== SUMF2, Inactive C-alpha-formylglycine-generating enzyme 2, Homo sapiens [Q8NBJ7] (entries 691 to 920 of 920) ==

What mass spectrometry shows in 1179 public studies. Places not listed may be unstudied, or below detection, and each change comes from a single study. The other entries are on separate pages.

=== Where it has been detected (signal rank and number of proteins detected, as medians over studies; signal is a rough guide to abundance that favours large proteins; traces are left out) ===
skeletal muscle  no. 3400 of 4900 (2 studies, 3200 to 3500)
TIG-3 cells  no. 4000 of 6700 (1 study)
PC-3 cells  no. 4100 of 7200 (6 studies, 1600 to 5000)
heart left ventricle  no. 4000 of 6800 (2 studies, 2900 to 5200)
NALM-6 cells  no. 4400 of 8100 (1 study)
MCF7 and T47D cells  no. 4300 of 7400 (1 study)
prefrontal cortex  no. 4600 of 8500 (1 study)
differentiated neural progenitor cells  no. 3900 of 5900 (1 study)
right atrium  no. 3700 of 5300 (1 study)
UT-7 cells  no. 4000 of 5900 (1 study)
white matter  no. 4600 of 6900 (1 study)
RC-K8 cells  no. 5400 of 7800 (1 study)

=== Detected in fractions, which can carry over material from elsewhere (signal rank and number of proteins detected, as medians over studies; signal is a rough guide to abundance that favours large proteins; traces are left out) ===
PC-9 cells, culture medium  no. 31 of 110 (1 study)
HEK293T cells, FUS droplets  no. 180 of 2400 (1 study)
MDA-MB-231 cells, membranes  no. 260 of 4300 (1 study)
K562 cells, mitochondria soluble fraction  no. 250 of 2200 (1 study)
Caco-2 cells, culture medium  no. 320 of 2200 (1 study)
fibroblasts, culture medium  no. 290 of 1700 (1 study)
MIA PaCa-2 cells, culture medium  no. 240 of 1100 (1 study)
metastatic melanoma tissue, extracellular vesicles  no. 640 of 6000 (1 study)
myeloma plasma cells, cell surface  no. 390 of 2000 (1 study)
engineered vascular tissue, soluble extract  no. 820 of 8100 (1 study)
SW480 cells, culture medium  no. 680 of 5100 (1 study)
RPMI 8226 cells, cell surface  no. 530 of 2900 (2 studies, 510 to 540)
engineered vascular tissue, ECM-enriched extract (guanidine)  no. 880 of 7800 (1 study)
SHEP21N cells, membranes  no. 570 of 3200 (1 study)
Kelly cells, plasma membrane  no. 590 of 3400 (1 study)
pancreatic cancer stem cells, culture medium  no. 400 of 1400 (1 study)
bone marrow mesenchymal stromal cells, culture medium  no. 470 of 1900 (1 study)
THP-1 macrophages, lipid droplets  no. 430 of 1600 (1 study)
HEK293 cells, mitochondria  no. 920 of 7000 (2 studies, 820 to 1000)
K562 cells, mitochondria  no. 650 of 3100 (1 study)
NGP cells, plasma membrane  no. 870 of 5500 (1 study)
A549 cells, early endosomes (Homo sapiens with Influenza A virus)  no. 1000 of 7400 (1 study)
pancreatic ductal adenocarcinoma cells, secretome  no. 660 of 3100 (1 study)
IMR-5 cells, plasma membrane  no. 820 of 4500 (1 study)
RKO cells, culture medium  no. 590 of 2200 (1 study)
K562 cells, mitochondria insoluble fraction  no. 650 of 2700 (1 study)
IMR-90 cells, soluble fraction  no. 1100 of 7100 (1 study)
ARPE-19 cells, late endosomes  no. 640 of 2400 (1 study)
U2OS cells, mitochondrial membranes  no. 790 of 3600 (1 study)
retinal pigment epithelium, mitochondria-enriched fraction  no. 890 of 4100 (1 study)
L363 cells, cell surface  no. 760 of 3000 (1 study)
HEK293F cells, microsomes  no. 830 of 3500 (1 study)
AMO-1 cells, cell surface  no. 830 of 3400 (1 study)
U2OS cells, mitochondria-enriched membranes  no. 890 of 3900 (1 study)
BxPC-3 cells, culture medium  no. 740 of 2600 (1 study)
glioblastoma cells, mitochondria-associated membranes  no. 1300 of 7500 (1 study)
ARPE-19 cells, early endosomes  no. 760 of 2600 (1 study)
A549 cells, late endosomes (Homo sapiens with Influenza A virus)  no. 1300 of 7200 (1 study)
HNSCC cell lines, culture medium  no. 850 of 3000 (1 study)
liver, microsomes  no. 960 of 3800 (1 study)
MM.1S cells, cell surface  no. 870 of 2900 (1 study)
NLF cells, plasma membrane  no. 1100 of 4300 (1 study)
HEK293T cells, REEP5-positive ER membrane vesicles  no. 1100 of 3700 (1 study)
LS1034 cells, culture medium  no. 1400 of 5700 (1 study)
NB-EBC1 cells, plasma membrane  no. 1400 of 5000 (1 study)
hippocampus, lysis buffer extract  no. 1300 of 4300 (1 study)
foreskin fibroblasts, cytoplasm  no. 1600 of 5900 (1 study)

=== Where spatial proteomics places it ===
endoplasmic reticulum  Flp-In 293 cells, MRC-5 cells, fibroblasts, HFFF2 cells, U2OS cells, liver, HEK293 cells, SGBS adipocytes, THP-1 cells, iNeurons, CFBE41o- cells, A549 cells

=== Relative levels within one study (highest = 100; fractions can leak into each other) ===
HCC70 cells 100, SK-BR-3 cells 84, BT-549 cells 65, HCC1569 cells 59, down to LCC2 cells 37
T47D cells 100, MDA-MB-157 cells 94, HCC1143 cells 91, BT-20 cells 88, down to HCC1419 cells 54
MDA-MB-468 cells 100, MDA-MB-231 cells 64, BT-549 cells 57, SUM185PE cells 56, down to HCC1599 cells 40
hepatocytes 100, Kupffer cells 84, hepatic stellate cells 39, liver sinusoidal endothelial cells 17
foreskin fibroblasts 100, embryoid bodies 51, induced pluripotent stem cells 37
HT-29 cells 100, RKO cells 53, induced pluripotent stem cells 43
foreskin fibroblasts 100, embryoid bodies 55, embryonic stem cells 52
foreskin fibroblasts 100, embryoid bodies 64, embryonic stem cells 49
BT-20 cells 100, T47D cells 50, HCC1937 cells 18, MDA-MB-415 cells 15, down to MCF7 cells 12
Kasumi-1 cells 100, ME-1 cells 95, NB4 cells 74, HL-60 cells 73, down to UT-7 cells 13
SK-MEL-3 cells 100, G-361 cells 55, A375 cells 38, RPMI-7951 cells 31, down to SK-MEL-1 cells 14
TT cells 100, KYSE-270 cells 42, SU.86.86 cells 35, COR-L24 cells 20
foreskin fibroblasts 100, 2102Ep cells 44
iPSC-derived endothelial cells 100, HUVEC 74, induced pluripotent stem cells 37
SNU-387 cells 100, PLC/PRF/5 cells 89, Hep3B cells 86, HLF cells 82, down to HepG2 cells 22
NCI-H2030 cells 100, SK-MEL-2 cells 87, LPS141 cells 86, A431 cells 64, down to Jurkat cells 26
cancer-associated fibroblasts culture medium 100, colorectal cancer cell lines culture medium 75, lung cancer cell lines culture medium 56, pancreatic cancer cell lines culture medium 45
AsPC-1 cells 100, MIA PaCa-2 cells 47, Panc 10.05 cells 40, HPAC cells 26, down to SW1990 cells 21
SNU-387 cells 100, PLC/PRF/5 cells 89, Hep3B cells 86, HLF cells 81, down to PH5CM-LTb1 cells 10
NLF cells 100, SH-SY5Y cells 77, NBL-S cells 40
GIN8 cells membranes 100, GIN31 cells membranes 63, GIN28 cells membranes 51, astrocytes membranes 39
pancreatic stellate cells 100, PANC-1 and stellate cell co-culture 38, PANC-1 cells 33
pancreatic stellate cells 100, PANC-1 and stellate cell co-culture 44, PANC-1 cells 32
IGROV1 cells 100, ES-2 cells 52, A2780 cells 51, KURAMOCHI cells 50, down to NIH:OVCAR-3 cells 20
fractions of neural stem cells: cytosol 100, whole 91, nucleus 44
T47D cells mitochondria 100, MCF-12F cells mitochondria 16, MDA-MB-231 cells mitochondria 5
fractions of HEK293T cells: REEP5-positive ER membrane vesicles 100, microsomes 19, whole 11
fractions of HEK293T cells: SEC61b-positive ER membrane vesicles 100, microsomes 28, whole 12
fractions of MDA-MB-231 cells: motile vesicles 100, blebbisomes 58, large extracellular vesicles 52, small extracellular vesicles 4

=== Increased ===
6 Gy irradiation (48 h) vs untreated, in PBRM1 knockout cells, in human 1BR3-hTERT immortalized fibroblasts: 1.5-fold (n=2)
long-term zinc treatment vs untreated, in human 22Rv1 prostate cancer cells: 2.1-fold (n=3)
22Rv1 prostate cancer cells vs benign RWPE-1 cells, both in MEM, in human 22Rv1 prostate cancer cells vs human RWPE-1 benign prostate epithelial cells: 3.6-fold (n=3)
dBET6-resistant vs parental, in human A1847 ovarian cancer cells: 1.7-fold (n=4)
thalidomide-degrader-resistant vs parental, in human A1847 ovarian cancer cells: 1.6-fold (n=4)
HSL siRNA knockdown vs control GFP siRNA, in conditioned medium of human adipocytes differentiated in culture from adipose-derived stem cells: 2.4-fold (n=8)
triple-negative breast tumor vs matched adjacent non-tumor tissue, in surgically resected breast tissue from patients with triple-negative breast cancer: 1.6-fold (n=9)
BT-549 triple-negative breast cancer cells vs non-tumorigenic MCF-10A cells, in human BT-549 breast cancer cells vs human MCF-10A breast epithelial cells: 1.7-fold (n=9)
hESC-macrophage engraftment vs no macrophages, day 3, in engineered cardiac microtissues from human embryonic stem cell-derived cardiomyocytes and fibroblasts: 1.6-fold (n=7)
STM METTL3 inhibitor vs DMSO, in secreted proteins in conditioned medium of cultured human cells: 1.6-fold (n=4)
STM METTL3 inhibitor vs DMSO, in cultured human cells: 1.6-fold (n=4)
30 days of differentiation vs undifferentiated stem cells, in human neocortex-derived neuroepithelial stem cell cultures: 2.4-fold (n=3)
60 days of differentiation vs undifferentiated stem cells, in human neocortex-derived neuroepithelial stem cell cultures: 3.8-fold (n=3)
90 days of differentiation vs undifferentiated stem cells, in human neocortex-derived neuroepithelial stem cell cultures: 3.6-fold (n=3)
120 days of differentiation vs undifferentiated stem cells, in human neocortex-derived neuroepithelial stem cell cultures: 2.6-fold (n=2)
embryoid bodies vs iPSCs, in embryoid bodies differentiated from human hi12 iPSCs vs human hi12 induced pluripotent stem cells: 1.3-fold (n=3)
Barrett's esophagus vs normal esophagus, in esophageal biopsies from humans: 2.7-fold (n=5)
doxycycline-induced EWSR1-FLI1 knockdown vs untreated, in human EW-22 Ewing sarcoma cells with doxycycline-inducible EWSR1-FLI1 shRNA: 1.5-fold (n=3)
YRDC knockdown vs control knockdown, both in high threonine medium, in human GSC456 glioblastoma stem cells: 1.6-fold (n=4)
MRPS27 knockout vs wild type, in human HEK293 cells: 1.7-fold (n=4)
day 12 of HC3X differentiation vs day 0 undifferentiated, in human induced pluripotent stem cells undergoing hepatogenic differentiation: 2-fold (n=4)
day 20 of HC3X differentiation vs day 0 undifferentiated, in human induced pluripotent stem cells undergoing hepatogenic differentiation: 2.4-fold (n=4)
Torin2 (24 h) vs DMSO, in human HMC3 microglial cells: 1.5-fold (n=3)
miR-940 overexpression vs control pre-miR transfection, in human HT-1080 fibrosarcoma cells: 1.6-fold (n=4)
PHD2 and GSTP1 double knockout vs control, in human HT29 colorectal cancer cells: 1.8-fold (n=3)
replicative senescent vs proliferative, in NP-40-insoluble fraction of human IMR90 lung fibroblasts: 1.8-fold (n=4)
replicative senescent vs proliferative, both ATP-supplemented, in NP-40-insoluble fraction of human IMR90 lung fibroblasts: 1.9-fold (n=4)
Inflachromene (5 days) vs untreated, in proliferative early-passage human IMR90 lung fibroblasts: 1.6-fold (n=3)
Ngn2-induced neurons (18 days) vs hiPSCs, in human hiPSC-derived Ngn2-induced neurons vs human hiPSCs: 1.7-fold (n=2)
day 4 vs day 0 of neuronal differentiation, in H9 human embryonic stem cells differentiating into induced neurons by NGN2 induction: 1.6-fold (n=2)
day 6 vs day 0 of neuronal differentiation, in H9 human embryonic stem cells differentiating into induced neurons by NGN2 induction: 1.6-fold (n=2)
day 8 vs day 0 of neuronal differentiation, in H9 human embryonic stem cells differentiating into induced neurons by NGN2 induction: 1.6-fold (n=2)
day 10 vs day 0 of neuronal differentiation, in H9 human embryonic stem cells differentiating into induced neurons by NGN2 induction: 1.6-fold (n=2); this study has 2 more such comparisons
day 40 neurons vs undifferentiated iPSCs, in human iPSC-derived NGN2-induced glial-free excitatory neurons (igNeurons) differentiated from iPSCs: 1.6-fold (n=3)
iPSC-derived endothelial cells (day 21) vs undifferentiated iPSCs, in human iPSC-derived endothelial cells vs human induced pluripotent stem cells: 2.8-fold (n=3)
day 17 of differentiation vs day 0, in human induced pluripotent stem cells differentiated into keratinocytes in culture: 2.4-fold (n=5)
day 4 of differentiation vs day 0 iPSCs, in human Ff-I01 iPSCs differentiated into hepatocyte-like cells in 2D culture: 2.1-fold (n=2)
day 7 of differentiation vs day 0 iPSCs, in human Ff-I01 iPSCs differentiated into hepatocyte-like cells in 2D culture: 3-fold (n=3)
day 9 of differentiation vs day 0 iPSCs, in human Ff-I01 iPSCs differentiated into hepatocyte-like cells in 2D culture: 2.8-fold (n=3)
day 11 of differentiation vs day 0 iPSCs, in human Ff-I01 iPSCs differentiated into hepatocyte-like cells in 2D culture: 2.4-fold (n=3); this study has 3 more such comparisons
LNCaP prostate cancer cells vs benign RWPE-1 cells, both in MEM, in human LNCaP prostate cancer cells vs human RWPE-1 benign prostate epithelial cells: 4.3-fold (n=3)
10 nM R1881 vs ethanol vehicle, in human LNCaP cells grown in charcoal-stripped serum medium: 1.6-fold (n=3)
M1 macrophages vs monocytes, in monocyte-derived myeloid cells from healthy human blood donors vs monocytes from healthy human blood donors: 4-fold (n=3)
M2 macrophages vs monocytes, in monocyte-derived myeloid cells from healthy human blood donors vs monocytes from healthy human blood donors: 4.7-fold (n=3)
M2a vs M1 polarization, both in 2D culture, in human macrophages cultured on type I collagen: 4.8-fold (n=2)
STARD7 shRNA knockdown vs control shRNA, in human MCF7 breast cancer cells: 1.7-fold (n=3)
long-term estrogen deprivation vs parental regular medium, in human MCF7 breast cancer cells: 1.6-fold (n=3)
JPH203 vs untreated, in human MIA PaCa-2 pancreatic cancer cells: 1.4-fold (n=3)
IGF1 supplementation vs none, day 8 of differentiation, in primary human myotubes differentiated in culture from skeletal muscle myoblasts in serum-free medium: 1.6-fold (n=4)
doxycycline-induced CDS2 knockout vs DMSO vehicle, in human OMM2.5 uveal melanoma cells expressing Cas9 with a doxycycline-inducible CDS2 sgRNA: 1.5-fold (n=3)
day 59 duct-like organoids vs day 13 pancreatic progenitors, in pancreatic cells differentiated in vitro from human embryonic stem cell line HUES8: 1.3-fold (n=3)
doxycycline-induced EWSR1-FLI1 knockdown vs untreated, in human POE Ewing sarcoma cells with doxycycline-inducible EWSR1-FLI1 shRNA: 1.7-fold (n=3)
miR-143 mimic vs scrambled control miRNA, in primary human retinal endothelial cells: 2.5-fold (n=4)
differentiated vs undifferentiated, wild type, in human SH-SY5Y neuroblastoma cells: 1.7-fold (n=3)
FT671 vs DMSO, undifferentiated, in human SH-SY5Y neuroblastoma cells: 1.7-fold (n=3)
retinoic acid then retinoic acid plus TPA in 10% FBS for 6 days vs undifferentiated, in human SH-SY5Y neuroblastoma cells: 1.7-fold (n=3)
retinoic acid then retinoic acid plus TPA in 3% FBS for 6 days vs undifferentiated, in human SH-SY5Y neuroblastoma cells: 1.5-fold (n=3)
differentiation for 10 days vs undifferentiated, wild type, in human SH-SY5Y neuroblastoma cells: 2.3-fold (n=3)
FB23-2 (8 µM, 24 h) vs DMSO, in patient-derived SU-DIPGXIII diffuse midline glioma cells: 1.8-fold (n=3)
MZ1-resistant vs parental, in human SUM159 breast cancer cells: 1.6-fold (n=4)
PMA-differentiated M0 macrophages vs undifferentiated THP-1 monocytes, in PMA-differentiated human THP-1 macrophages vs human THP-1 cells: 2.1-fold (n=3)
2% DMSO vs N2B27 medium without DMSO, in human naive pluripotent stem cells differentiated in 2D culture toward trophectoderm: 1.9-fold
DON plus prostratin vs untreated, in human U937 promonocytic cells: 1.3-fold (n=3)

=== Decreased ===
doxycycline-induced EWSR1-ERG knockdown vs untreated, in human EW-3 Ewing sarcoma cells with doxycycline-inducible EWSR1-ERG shRNA: 1.5-fold (n=3)
gefitinib-resistant HCC827/GR vs parental HCC827, in human HCC827 lung adenocarcinoma cells: 2.1-fold (n=3)
CSC-enriched spheroids in serum-free 3D culture vs adherent parental cells in serum-containing medium, in human HCT116 colorectal cancer cells: 2-fold (n=3)
chronic heat stress 39 °C for 1 day vs 37 °C, wild type, in human HEK293T cells: 1.9-fold (n=3)
NDUFS2 knockout vs wild type, in human HEK293T cells: 1.5-fold (n=3)
LYN knockout vs wild type, in secreted proteins in serum-free conditioned medium of human HS-5 bone marrow stromal cells: quantified only in LYN WT (n=3)
Zika virus infection vs mock, in empty-vector control cells, in human Huh7.5 hepatoma cells transduced with lentivirus: 3-fold (n=4)
dengue virus 2 infection vs mock, in empty-vector control cells, in human Huh7.5 hepatoma cells transduced with lentivirus: 2-fold (n=5)
iPSC 201B7 vs parental dermal fibroblasts, in human induced pluripotent stem cells 201B7 vs human dermal fibroblasts HDF1388 in culture: 3.4-fold (n=3)
day 60 vs day 5 of maturation, cTnC D65A mutant, in human iPSC-derived cardiomyocytes: 3.5-fold (n=3)
basal-out suspension culture vs Matrigel culture, both in differentiation medium for 6 days, in human jejunal enteroids derived from adult stem cells: 1.9-fold (n=4)
CDS2 knockout vs control sgRNA, in human K562 leukemia cells: 1.8-fold (n=4)
chromophobe renal cell carcinoma tumour vs adjacent healthy kidney tissue, in adjacent non-tumour kidney tissue from patients with chromophobe renal cell carcinoma: 3-fold (n=10)
differentiation day 3 (72 h) vs proliferating myoblasts (day -1), in immortalized human KM155C25 skeletal muscle satellite cells: 1.4-fold (n=3)
differentiation day 4 (96 h) vs proliferating myoblasts (day -1), in immortalized human KM155C25 skeletal muscle satellite cells: 1.5-fold (n=3)
M1 polarization (LPS + IFN-gamma) vs M2 polarization (IL-4 + IL-13), in in vitro polarized macrophages derived from blood monocytes of healthy donors: 2.8-fold (n=3)
day 10 vs day 1 of differentiation, without IGF1, in primary human myotubes differentiated in culture from skeletal muscle myoblasts in serum-free medium: 2.4-fold (n=4)
day 10 vs day 1 of differentiation, with IGF1, in primary human myotubes differentiated in culture from skeletal muscle myoblasts in serum-free medium: 1.6-fold (n=4)
signet ring carcinoma cells vs non-cancerous epithelial cells, in laser-microdissected cells from formalin-fixed prostate tissue of a patient with signet ring cell carcinoma: 2.5-fold (n=3)
JNJ-64619178 plus indisulam (96 h) vs DMSO, in human PSN1 pancreatic cancer cells: 1.6-fold (n=8)
48 h after enzymatic dissociation vs undissociated monolayer, in human induced pluripotent stem cell-derived retinal pigment epithelium monolayers: 1.3-fold (n=3)
palbociclib alone (enlarged) vs palbociclib plus Torin1 for 6 days, in human RPE1 cells arrested in G1 with palbociclib: 1.6-fold (n=3)
enlarged cells vs contact-inhibited cells, both in palbociclib for 6 days, in human RPE1 cells arrested in G1 with palbociclib: 2-fold (n=3)
10 µM TBBPA vs DMSO (4 days), in in vitro differentiated human SGBS adipocytes: 2.5-fold (n=4)
10 µM TCBPA vs DMSO (4 days), in in vitro differentiated human SGBS adipocytes: 2.2-fold (n=4)
10 µM TBBPA vs DMSO (8 days), in in vitro differentiated human SGBS adipocytes: 6-fold (n=4)
10 µM TCBPA vs DMSO (8 days), in in vitro differentiated human SGBS adipocytes: 4-fold (n=4)
periprosthetic joint infection vs non-infectious arthroplasty failure, in sonicate fluid from arthroplasty components removed at revision surgery from people: 2.4-fold (n=24)
TNF plus cycloheximide (4 h) vs before treatment, in culture supernatant of human THP-1 cells: 1.9-fold (n=4)
TNF plus cycloheximide (24 h) vs before treatment, in culture supernatant of human THP-1 cells: 3.9-fold (n=4)
temozolomide for 21 days vs untreated, in human U251 glioblastoma cells under continuous temozolomide treatment: 1.6-fold (n=5)
reconditioning with whole blood vs decellularized, in tissue-engineered human veins: 2.1-fold (n=15)
TA shRNA knockdown vs wild type (10 days), in human WaGa Merkel cell carcinoma cells: 1.5-fold (n=3)

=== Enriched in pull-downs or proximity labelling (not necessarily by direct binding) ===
HA-calnexin pull-down vs HA tag alone, mock-infected, in anti-HA pull-downs from human A549 cells constitutively expressing HA-tagged proteins: quantified only in CNX mock (n=4)
RHBDL4 Dap trap vs catalytically dead Ala RHBDL4, in RHBDL4 substrate-trap pull-downs from human cells: quantified only in Dap trap (n=3)
PRSS35-BirA-HA induced with doxycycline vs uninduced vehicle control, in streptavidin pull-downs from human primary fibroblasts expressing PRSS35-BirA-HA: quantified only in Dox PRSS35-BirA (n=3)
wild-type eGFP-FUS co-IP vs FLAG-eGFP control co-IP, in anti-GFP co-IPs from human HEK293T cells expressing eGFP-tagged proteins: quantified only in WT FUS (n=3)
P525L eGFP-FUS co-IP vs FLAG-eGFP control co-IP, in anti-GFP co-IPs from human HEK293T cells expressing eGFP-tagged proteins: quantified only in P525L FUS (n=3)
organic solvent extraction of cross-linked nucleic acid-protein complexes vs total cell lysate, in human 293T cells: 7.6-fold (n=3)
ALFA-calnexin pull-down vs empty vector pull-down, in anti-ALFA pull-downs from human HEK293T CNX knockout cells: quantified only in ALFA-CNX (n=3)
GPER1-APEX2 proximity labelling vs APEX2-NES control, in streptavidin pull-downs of biotinylated proteins from human HEK293T cells transiently expressing APEX2 fusion proteins: quantified only in GPER1-APEX2 (n=3)
GPER1-APEX2 with estradiol vs APEX2-NES control, in streptavidin pull-downs of biotinylated proteins from human HEK293T cells transiently expressing APEX2 fusion proteins: quantified only in GPER1-APEX2 + E2 (n=3)
EMC1-myc (Bpa variants) pull-down vs empty vector control, in anti-myc pull-downs from human HEK293T cells: 3.6-fold (n=4)
POU5F1B-HA pull-down vs GFP control, in anti-HA pull-downs from human HT29 colorectal cancer cells with doxycycline-induced transgene: 2.1-fold (n=3)
LOX-BioID pull-down vs control pull-down, in streptavidin pull-downs from human MDA-MB-468 cells: quantified only in LOX BioID (n=3)
673A-Ald probe pull-down vs DMSO no-probe control, in streptavidin pull-downs from human cells with doxycycline-induced NRAS Q61R expression after 14 days of senescence induction: quantified only in 673A-Ald probe (n=4)
HILPDA-TurboID pull-down vs NES-TurboID pull-down, in streptavidin pull-downs from human RCC4 clear cell renal carcinoma cells expressing TurboID fusions: quantified only in HILPDA bait (n=2)

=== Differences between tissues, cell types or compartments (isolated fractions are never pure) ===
embryonal carcinoma cells vs foreskin fibroblasts, in Homo sapiens: 1.9-fold lower (n=3)
heparin cation exchange peak vs protein extract, in guanidine-HCl extracts of thoracic aortic aneurysm tissue from patients: 4.2-fold higher (n=4)
density fraction 7 (mitochondria-enriched EVs) vs fraction 4 (endo-lysosomal-enriched EVs), in extracellular vesicles isolated by density gradient from postmortem brain tissue of individuals with Alzheimer's disease: 1.9-fold higher (n=8)
CAF secretome vs colorectal cancer cell secretome, in Homo sapiens culture medium: 1.3-fold higher (n=9)
cancer-associated fibroblasts vs cancer cell lines, in Homo sapiens: 2.3-fold higher (n=3)
MAIT cells vs non-MAIT CD3+ T cells, in FACS-sorted T cell populations from peripheral blood of healthy adult volunteers: 2.6-fold lower (n=3)
MAIT cells vs non-MAIT CD8+ T cells, in FACS-sorted T cell populations from peripheral blood of healthy adult volunteers: 2.4-fold lower (n=3)
membrane/organelle fraction vs cytosol, resting cells, in Homo sapiens CD4+ T cells: 3.1-fold higher (n=3)
isolated cerebral vessels vs bulk cortical tissue, in cortical brain tissue of healthy adult humans: 1.7-fold higher (n=4)
embryonic stem cells vs foreskin fibroblasts, in Homo sapiens: quantified only in Fibroblasts (n=3)
FOXJ1-positive vs FOXJ1-negative epithelium, in laser-microdissected epithelial cells from human fallopian tube lesions and high-grade serous carcinoma: 1.5-fold lower (n=25)
fibroblastic foci vs IPF alveoli, in laser-capture microdissected formalin-fixed lung tissue from humans: 2.7-fold lower (n=12)
fibroblasts vs iPSCs, in Homo sapiens: 2.7-fold higher (n=3)
foreskin fibroblasts vs H9 embryonic stem cells, in Homo sapiens: 1.9-fold higher (n=3)
foreskin fibroblasts vs HS980 embryonic stem cells, in Homo sapiens: 2.1-fold higher (n=3)
immortalized HCMEC/D3 cells vs primary HBMVEC, in Homo sapiens: 1.7-fold lower (n=3)
HCT116 vs HCT15 cells, both with BSA vehicle, in Homo sapiens: 1.8-fold higher (n=6)
nuclear fraction vs cytoplasmic fraction, in Homo sapiens HEK293F cells: quantified only in cytoplasm input (n=4)
hepatic stellate cells vs hepatocytes, in Homo sapiens: 2.4-fold lower (n=3)
HLE cells vs PH5CH hepatocytes, in Homo sapiens: 2.4-fold higher (n=3)
HT-29 cells vs iPSCs, in Homo sapiens: 2.3-fold higher (n=3)
Huh-7 Lunet hepatoma cells vs HEK293 cells, in Homo sapiens: 1.6-fold higher (n=4)
HUVECs vs iPSCs, in Homo sapiens: 1.9-fold higher (n=3)
KURAMOCHI vs NIHOVCAR3 cells, in Homo sapiens: 2.5-fold higher (n=6)
liver sinusoidal endothelial cells vs hepatocytes, in Homo sapiens: 5.3-fold lower (n=3)
low-density vs normal-density neutrophils, both from G-CSF-treated donors, in Homo sapiens: 4-fold higher (n=6)
MoVes vs small EVs, in extracellular vesicles from human MDA-MB-231 breast cancer cells: 24-fold higher (n=3)
nucleus vs whole cell input, in human neural stem cells: 2.1-fold lower (n=4)
nucleus vs cytosol, in human neural stem cells: 2.3-fold lower (n=4)
PC3 vs 22RV1 cells, both vehicle controls in full medium, in Homo sapiens: 21-fold lower (n=2)
SCC-25 cells vs HSC-6 cells, in Homo sapiens: 1.7-fold higher (n=3)